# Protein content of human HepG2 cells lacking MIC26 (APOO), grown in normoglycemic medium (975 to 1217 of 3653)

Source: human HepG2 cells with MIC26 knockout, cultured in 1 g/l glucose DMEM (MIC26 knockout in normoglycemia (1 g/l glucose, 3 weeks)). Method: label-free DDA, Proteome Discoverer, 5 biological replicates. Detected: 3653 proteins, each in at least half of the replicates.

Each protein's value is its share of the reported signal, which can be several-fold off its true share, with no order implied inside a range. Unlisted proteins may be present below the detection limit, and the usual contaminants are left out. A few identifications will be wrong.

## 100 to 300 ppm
{"gene_name": "ARPC1B", "protein_name": "Actin-related protein 2/3 complex subunit 1B"}
{"gene_name": "ASL", "protein_name": "Argininosuccinate lyase"}
{"gene_name": "ATP5F1C", "protein_name": "ATP synthase F(1) complex subunit gamma, mitochondrial"}
{"gene_name": "ATP5F1D", "protein_name": "ATP synthase F(1) complex subunit delta, mitochondrial"}
{"gene_name": "BAIAP2", "protein_name": "BAR/IMD domain-containing adapter protein 2"}
{"gene_name": "CARHSP1", "protein_name": "Calcium-regulated heat-stable protein 1"}
{"gene_name": "COPZ1", "protein_name": "Coatomer subunit zeta-1"}
{"gene_name": "DBN1", "protein_name": "Drebrin"}
{"gene_name": "DDRGK1", "protein_name": "DDRGK domain-containing protein 1"}
{"gene_name": "DNAJA1", "protein_name": "DnaJ homolog subfamily A member 1"}
{"gene_name": "DTYMK", "protein_name": "Thymidylate kinase"}
{"gene_name": "EIF1", "protein_name": "Eukaryotic translation initiation factor 1"}
{"gene_name": "EIF3G", "protein_name": "Eukaryotic translation initiation factor 3 subunit G"}
{"gene_name": "FKBP2", "protein_name": "Peptidyl-prolyl cis-trans isomerase FKBP2"}
{"gene_name": "FLOT1", "protein_name": "Flotillin-1"}
{"gene_name": "FLOT2", "protein_name": "Flotillin-2"}
{"gene_name": "FXN", "protein_name": "Frataxin, mitochondrial"}
{"gene_name": "GLDC", "protein_name": "Glycine dehydrogenase (decarboxylating), mitochondrial"}
{"gene_name": "GNA13", "protein_name": "Guanine nucleotide-binding protein subunit alpha-13"}
{"gene_name": "GNL3", "protein_name": "Guanine nucleotide-binding protein-like 3"}
{"gene_name": "GSN", "protein_name": "Gelsolin"}
{"gene_name": "HMGA1", "protein_name": "High mobility group protein HMG-I/HMG-Y"}
{"gene_name": "HMGA2", "protein_name": "High mobility group protein HMGI-C"}
{"gene_name": "LAMP1", "protein_name": "Lysosome-associated membrane glycoprotein 1"}
{"gene_name": "LBR", "protein_name": "Delta(14)-sterol reductase LBR"}
{"gene_name": "MCM7", "protein_name": "DNA replication licensing factor MCM7"}
{"gene_name": "MRPL2", "protein_name": "Large ribosomal subunit protein uL2m"}
{"gene_name": "MRPL21", "protein_name": "Large ribosomal subunit protein bL21m"}
{"gene_name": "MRPL24", "protein_name": "Large ribosomal subunit protein uL24m"}
{"gene_name": "NMT1", "protein_name": "Glycylpeptide N-tetradecanoyltransferase 1"}
{"gene_name": "PACSIN3", "protein_name": "Protein kinase C and casein kinase substrate in neurons protein 3"}
{"gene_name": "PSMB2", "protein_name": "Proteasome subunit beta type-2"}
{"gene_name": "PSMB5", "protein_name": "Proteasome subunit beta type-5"}
{"gene_name": "PSMD4", "protein_name": "26S proteasome non-ATPase regulatory subunit 4"}
{"gene_name": "PSMD7", "protein_name": "26S proteasome non-ATPase regulatory subunit 7"}
{"gene_name": "PSMF1", "protein_name": "Proteasome inhibitor PI31 subunit"}
{"gene_name": "PSPC1", "protein_name": "Paraspeckle component 1"}
{"gene_name": "PTGES2", "protein_name": "Prostaglandin E synthase 2"}
{"gene_name": "PTRH2", "protein_name": "Peptidyl-tRNA hydrolase 2, mitochondrial"}
{"gene_name": "RAB10", "protein_name": "Ras-related protein Rab-10"}
{"gene_name": "RCN1", "protein_name": "Reticulocalbin-1"}
{"gene_name": "RPL35A", "protein_name": "Large ribosomal subunit protein eL33"}
{"gene_name": "SCO2", "protein_name": "Protein SCO2 homolog, mitochondrial"}
{"gene_name": "SEPTIN2", "protein_name": "Septin-2"}
{"gene_name": "SFT2D3", "protein_name": "Vesicle transport protein SFT2C"}
{"gene_name": "SMU1", "protein_name": "WD40 repeat-containing protein SMU1"}
{"gene_name": "SNX2", "protein_name": "Sorting nexin-2"}
{"gene_name": "SRSF10", "protein_name": "Serine/arginine-rich splicing factor 10"}
{"gene_name": "SSR4", "protein_name": "Translocon-associated protein subunit delta"}
{"gene_name": "TBCA", "protein_name": "Tubulin-specific chaperone A"}
{"gene_name": "TES", "protein_name": "Testin"}
{"gene_name": "TOM1", "protein_name": "Target of Myb1 membrane trafficking protein"}
{"gene_name": "TPM3", "protein_name": "Tropomyosin alpha-3 chain"}
{"gene_name": "TSFM", "protein_name": "Elongation factor Ts, mitochondrial"}
{"gene_name": "TXNL1", "protein_name": "Thioredoxin-like protein 1"}
{"gene_name": "UBE2I", "protein_name": "SUMO-conjugating enzyme UBC9"}
{"gene_name": "UBE2L3", "protein_name": "Ubiquitin-conjugating enzyme E2 L3"}
{"gene_name": "YWHAG", "protein_name": "14-3-3 protein gamma"}

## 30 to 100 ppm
{"gene": "ABCE1", "protein": "ATP-binding cassette sub-family E member 1"}
{"gene": "ABHD14B", "protein": "Putative protein-lysine deacylase ABHD14B"}
{"gene": "ABI1", "protein": "Abl interactor 1"}
{"gene": "ACACA", "protein": "Acetyl-CoA carboxylase 1"}
{"gene": "ACBD3", "protein": "Golgi resident protein GCP60"}
{"gene": "ACO1", "protein": "Cytoplasmic aconitate hydratase"}
{"gene": "ACSF2", "protein": "Medium-chain acyl-CoA ligase ACSF2, mitochondrial"}
{"gene": "ADH6", "protein": "Alcohol dehydrogenase 6"}
{"gene": "AGT", "protein": "Angiotensinogen"}
{"gene": "AIMP2", "protein": "Aminoacyl tRNA synthase complex-interacting multifunctional protein 2"}
{"gene": "ALCAM", "protein": "CD166 antigen"}
{"gene": "ALDH16A1", "protein": "Aldehyde dehydrogenase family 16 member A1"}
{"gene": "AP1M1", "protein": "AP-1 complex subunit mu-1"}
{"gene": "APEH", "protein": "Acylamino-acid-releasing enzyme"}
{"gene": "APLP2", "protein": "Amyloid beta precursor like protein 2"}
{"gene": "ARFGAP3", "protein": "ADP-ribosylation factor GTPase-activating protein 3"}
{"gene": "ARPC5", "protein": "Actin-related protein 2/3 complex subunit 5"}
{"gene": "ATXN10", "protein": "Ataxin-10"}
{"gene": "BAX", "protein": "Apoptosis regulator BAX"}
{"gene": "BCAM", "protein": "Basal cell adhesion molecule"}
{"gene": "BCL2L1", "protein": "Bcl-2-like protein 1"}
{"gene": "BHMT", "protein": "Betaine--homocysteine S-methyltransferase 1"}
{"gene": "BLVRA", "protein": "Biliverdin reductase A"}
{"gene": "BOLA2", "protein": "BolA-like protein 2"}
{"gene": "BPIFB2", "protein": "BPI fold-containing family B member 2"}
{"gene": "CAPZA2", "protein": "F-actin-capping protein subunit alpha-2"}
{"gene": "CCDC47", "protein": "PAT complex subunit CCDC47"}
{"gene": "CCT6B", "protein": "T-complex protein 1 subunit zeta-2"}
{"gene": "CLIC4", "protein": "Chloride intracellular channel protein 4"}
{"gene": "CLINT1", "protein": "Clathrin interactor 1"}
{"gene": "CORO1B", "protein": "Coronin-1B"}
{"gene": "COX6C", "protein": "Cytochrome c oxidase subunit 6C"}
{"gene": "CPE", "protein": "Carboxypeptidase E"}
{"gene": "CPT2", "protein": "Carnitine O-palmitoyltransferase 2, mitochondrial"}
{"gene": "CRAT", "protein": "Carnitine O-acetyltransferase"}
{"gene": "CST3", "protein": "Cystatin-C"}
{"gene": "CSTF2", "protein": "Cleavage stimulation factor subunit 2"}
{"gene": "CTCF", "protein": "Transcriptional repressor CTCF"}
{"gene": "CYP27A1", "protein": "Sterol 26-hydroxylase, mitochondrial"}
{"gene": "CYP51A1", "protein": "Lanosterol 14-alpha demethylase"}
{"gene": "DAB2IP", "protein": "Disabled homolog 2-interacting protein"}
{"gene": "DDX18", "protein": "ATP-dependent RNA helicase DDX18"}
{"gene": "DDX23", "protein": "Probable ATP-dependent RNA helicase DDX23"}
{"gene": "DHCR7", "protein": "7-dehydrocholesterol reductase"}
{"gene": "DIABLO", "protein": "Diablo IAP-binding mitochondrial protein"}
{"gene": "DNAJA2", "protein": "DnaJ homolog subfamily A member 2"}
{"gene": "DNAJA3", "protein": "DnaJ homolog subfamily A member 3, mitochondrial"}
{"gene": "DNM2", "protein": "Dynamin-2"}
{"gene": "DPP4", "protein": "Dipeptidyl peptidase 4"}
{"gene": "DUSP9", "protein": "Dual specificity protein phosphatase 9"}
{"gene": "DUT", "protein": "Deoxyuridine 5'-triphosphate nucleotidohydrolase, mitochondrial"}
{"gene": "EBNA1BP2", "protein": "Probable rRNA-processing protein EBP2"}
{"gene": "EEF1E1", "protein": "Eukaryotic translation elongation factor 1 epsilon-1"}
{"gene": "EHD1", "protein": "EH domain-containing protein 1"}
{"gene": "EIF1AX", "protein": "Eukaryotic translation initiation factor 1A, X-chromosomal"}
{"gene": "EIF3E", "protein": "Eukaryotic translation initiation factor 3 subunit E"}
{"gene": "EIF3H", "protein": "Eukaryotic translation initiation factor 3 subunit H"}
{"gene": "EIF5", "protein": "Eukaryotic translation initiation factor 5"}
{"gene": "EIF5B", "protein": "Eukaryotic translation initiation factor 5B"}
{"gene": "ERO1A", "protein": "ERO1-like protein alpha"}
{"gene": "F11R", "protein": "Junctional adhesion molecule A"}
{"gene": "FAM98B", "protein": "Protein FAM98B"}
{"gene": "FAU", "protein": "Ubiquitin-like FUBI-ribosomal protein eS30 fusion protein"}
{"gene": "FEN1", "protein": "Flap endonuclease 1"}
{"gene": "FIP1L1", "protein": "Pre-mRNA 3'-end-processing factor FIP1"}
{"gene": "FXR1", "protein": "RNA-binding protein FXR1"}
{"gene": "GFM1", "protein": "Elongation factor G, mitochondrial"}
{"gene": "GGT1", "protein": "Glutathione hydrolase 1 proenzyme"}
{"gene": "GLRX3", "protein": "Glutaredoxin-3"}
{"gene": "GOLGA2", "protein": "Golgin subfamily A member 2"}
{"gene": "GPT2", "protein": "Alanine aminotransferase 2"}
{"gene": "GRPEL1", "protein": "GrpE protein homolog 1, mitochondrial"}
{"gene": "GRSF1", "protein": "G-rich sequence factor 1"}
{"gene": "H1-2", "protein": "Histone H1.2"}
{"gene": "HINT2", "protein": "Adenosine 5'-monophosphoramidase HINT2"}
{"gene": "HLA-A", "protein": "HLA class I histocompatibility antigen, A alpha chain"}
{"gene": "HMGCL", "protein": "Hydroxymethylglutaryl-CoA lyase, mitochondrial"}
{"gene": "HMGCS1", "protein": "Hydroxymethylglutaryl-CoA synthase, cytoplasmic"}
{"gene": "HNRNPAB", "protein": "Heterogeneous nuclear ribonucleoprotein A/B"}
{"gene": "HNRNPUL2", "protein": "Heterogeneous nuclear ribonucleoprotein U-like protein 2"}
{"gene": "HSD17B11", "protein": "Estradiol 17-beta-dehydrogenase 11"}
{"gene": "IDH3B", "protein": "Isocitrate dehydrogenase [NAD] subunit beta, mitochondrial"}
{"gene": "IGSF1", "protein": "Immunoglobulin superfamily member 1"}
{"gene": "IKBIP", "protein": "Inhibitor of nuclear factor kappa-B kinase-interacting protein"}
{"gene": "ISOC2", "protein": "Isochorismatase domain-containing protein 2"}
{"gene": "IST1", "protein": "IST1 homolog"}
{"gene": "KPNA2", "protein": "Importin subunit alpha-1"}
{"gene": "LAMA5", "protein": "Laminin subunit alpha-5"}
{"gene": "LAMTOR1", "protein": "Ragulator complex protein LAMTOR1"}
{"gene": "LSM12", "protein": "Protein LSM12"}
{"gene": "LSR", "protein": "Lipolysis-stimulated lipoprotein receptor"}
{"gene": "LSS", "protein": "Lanosterol synthase"}
{"gene": "LYPLA2", "protein": "Acyl-protein thioesterase 2"}
{"gene": "MAGOH", "protein": "Protein mago nashi homolog"}
{"gene": "MAOA", "protein": "Amine oxidase [flavin-containing] A"}
{"gene": "MCCC1", "protein": "Methylcrotonoyl-CoA carboxylase subunit alpha, mitochondrial"}
{"gene": "MCM6", "protein": "DNA replication licensing factor MCM6"}
{"gene": "MIX23", "protein": "Protein MIX23"}
{"gene": "MLEC", "protein": "Malectin"}
{"gene": "MORC1", "protein": "MORC family CW-type zinc finger protein 1"}
{"gene": "MRPL13", "protein": "Large ribosomal subunit protein uL13m"}
{"gene": "MRPL38", "protein": "Large ribosomal subunit protein mL38"}
{"gene": "MRPL39", "protein": "Large ribosomal subunit protein mL39"}
{"gene": "MRPL4", "protein": "Large ribosomal subunit protein uL4m"}
{"gene": "MRPS23", "protein": "Small ribosomal subunit protein mS23"}
{"gene": "MRPS26", "protein": "Small ribosomal subunit protein mS26"}
{"gene": "MRPS34", "protein": "Small ribosomal subunit protein mS34"}
{"gene": "MTDH", "protein": "Protein LYRIC"}
{"gene": "MTPN", "protein": "Myotrophin"}
{"gene": "MYBBP1A", "protein": "Myb-binding protein 1A"}
{"gene": "NAGPA", "protein": "N-acetylglucosamine-1-phosphodiester alpha-N-acetylglucosaminidase"}
{"gene": "NAMPT", "protein": "Nicotinamide phosphoribosyltransferase"}
{"gene": "NBR1", "protein": "Next to BRCA1 gene 1 protein"}
{"gene": "NDEL1", "protein": "Nuclear distribution protein nudE-like 1"}
{"gene": "NDUFA10", "protein": "NADH dehydrogenase [ubiquinone] 1 alpha subcomplex subunit 10, mitochondrial"}
{"gene": "NDUFA12", "protein": "NADH dehydrogenase [ubiquinone] 1 alpha subcomplex subunit 12"}
{"gene": "NDUFA13", "protein": "NADH dehydrogenase [ubiquinone] 1 alpha subcomplex subunit 13"}
{"gene": "NDUFA9", "protein": "NADH dehydrogenase [ubiquinone] 1 alpha subcomplex subunit 9, mitochondrial"}
{"gene": "NDUFB10", "protein": "NADH dehydrogenase [ubiquinone] 1 beta subcomplex subunit 10"}
{"gene": "NDUFS2", "protein": "NADH dehydrogenase [ubiquinone] iron-sulfur protein 2, mitochondrial"}
{"gene": "NDUFV2", "protein": "NADH dehydrogenase [ubiquinone] flavoprotein 2, mitochondrial"}
{"gene": "NSDHL", "protein": "Sterol-4-alpha-carboxylate 3-dehydrogenase, decarboxylating"}
{"gene": "NUCKS1", "protein": "Nuclear ubiquitous casein and cyclin-dependent kinase substrate 1"}
{"gene": "NUMA1", "protein": "Nuclear mitotic apparatus protein 1"}
{"gene": "OGDH", "protein": "2-oxoglutarate dehydrogenase complex component E1"}
{"gene": "PABPN1", "protein": "Polyadenylate-binding protein 2"}
{"gene": "PAFAH1B3", "protein": "Platelet-activating factor acetylhydrolase IB subunit alpha1"}
{"gene": "PAPSS1", "protein": "Bifunctional 3'-phosphoadenosine 5'-phosphosulfate synthase 1"}
{"gene": "PBDC1", "protein": "Protein PBDC1"}
{"gene": "PDE4DIP", "protein": "Myomegalin"}
{"gene": "PIP4K2A", "protein": "Phosphatidylinositol 5-phosphate 4-kinase type-2 alpha"}
{"gene": "PITRM1", "protein": "Presequence protease, mitochondrial"}
{"gene": "POLDIP3", "protein": "Polymerase delta-interacting protein 3"}
{"gene": "POLRMT", "protein": "DNA-directed RNA polymerase, mitochondrial"}
{"gene": "PREB", "protein": "Guanine nucleotide-exchange factor SEC12"}
{"gene": "PRPF3", "protein": "U4/U6 small nuclear ribonucleoprotein Prp3"}
{"gene": "PRPSAP1", "protein": "Phosphoribosyl pyrophosphate synthase-associated protein 1"}
{"gene": "PRXL2A", "protein": "Peroxiredoxin-like 2A"}
{"gene": "PSMD12", "protein": "26S proteasome non-ATPase regulatory subunit 12"}
{"gene": "PSMD14", "protein": "26S proteasome non-ATPase regulatory subunit 14"}
{"gene": "PSMD8", "protein": "26S proteasome non-ATPase regulatory subunit 8"}
{"gene": "PSME3", "protein": "Proteasome activator complex subunit 3"}
{"gene": "RALB", "protein": "Ras-related protein Ral-B"}
{"gene": "RBM25", "protein": "RNA-binding protein 25"}
{"gene": "RBM8A", "protein": "RNA-binding protein 8A"}
{"gene": "RCC2", "protein": "Protein RCC2"}
{"gene": "RHOA", "protein": "Transforming protein RhoA"}
{"gene": "RMI2", "protein": "RecQ-mediated genome instability protein 2"}
{"gene": "RNH1", "protein": "Ribonuclease inhibitor"}
{"gene": "RNPEP", "protein": "Aminopeptidase B"}
{"gene": "RPL24", "protein": "Large ribosomal subunit protein eL24"}
{"gene": "RPL28", "protein": "Large ribosomal subunit protein eL28"}
{"gene": "RPL32", "protein": "Large ribosomal subunit protein eL32"}
{"gene": "RPL9", "protein": "Large ribosomal subunit protein uL6"}
{"gene": "RPS29", "protein": "Small ribosomal subunit protein uS14"}
{"gene": "SCAMP3", "protein": "Secretory carrier-associated membrane protein 3"}
{"gene": "SEC23IP", "protein": "SEC23-interacting protein"}
{"gene": "SEPTIN7", "protein": "Septin-7"}
{"gene": "SERBP1", "protein": "SERPINE1 mRNA-binding protein 1"}
{"gene": "SFN", "protein": "14-3-3 protein sigma"}
{"gene": "SFXN2", "protein": "Sideroflexin-2"}
{"gene": "SMARCC1", "protein": "SWI/SNF complex subunit SMARCC1"}
{"gene": "SPCS2", "protein": "Signal peptidase complex subunit 2"}
{"gene": "SPR", "protein": "Sepiapterin reductase"}
{"gene": "SUMO1", "protein": "Small ubiquitin-related modifier 1"}
{"gene": "SURF4", "protein": "Surfeit locus protein 4"}
{"gene": "TARDBP", "protein": "TAR DNA-binding protein 43"}
{"gene": "TFG", "protein": "Protein TFG"}
{"gene": "TIMM50", "protein": "Mitochondrial import inner membrane translocase subunit TIM50"}
{"gene": "TM9SF4", "protein": "Transmembrane 9 superfamily member 4"}
{"gene": "TMBIM1", "protein": "Protein lifeguard 3"}
{"gene": "TMCO1", "protein": "Calcium load-activated calcium channel"}
{"gene": "TMEM43", "protein": "Transmembrane protein 43"}
{"gene": "TMT1A", "protein": "Thiol S-methyltransferase TMT1A"}
{"gene": "TOMM22", "protein": "Mitochondrial import receptor subunit TOM22 homolog"}
{"gene": "TOMM34", "protein": "Mitochondrial import receptor subunit TOM34"}
{"gene": "TOMM40", "protein": "Mitochondrial import receptor subunit TOM40 homolog"}
{"gene": "TPT1", "protein": "Translationally-controlled tumor protein"}
{"gene": "UBR4", "protein": "E3 ubiquitin-protein ligase UBR4"}
{"gene": "UROD", "protein": "Uroporphyrinogen decarboxylase"}
{"gene": "USP5", "protein": "Ubiquitin carboxyl-terminal hydrolase 5"}
{"gene": "VTA1", "protein": "Vacuolar protein sorting-associated protein VTA1 homolog"}
{"gene": "XYLB", "protein": "Xylulose kinase"}
{"gene": "ZNF326", "protein": "DBIRD complex subunit ZNF326"}
{"gene": "ZYX", "protein": "Zyxin"}